**PRDX1 Peroxiredoxin-1, Salmo salar**

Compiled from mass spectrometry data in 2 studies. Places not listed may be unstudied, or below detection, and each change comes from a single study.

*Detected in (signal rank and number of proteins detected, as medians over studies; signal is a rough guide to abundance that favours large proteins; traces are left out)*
cerebellum  no. 290 of 9300 (1 study)
optic tectum  no. 310 of 9400 (1 study)
telencephalon  no. 330 of 9700 (1 study)
medulla oblongata  no. 320 of 9100 (1 study)
skin mucus  no. 150 of 860 (1 study)
pituitary gland  no. 830 of 9400 (1 study)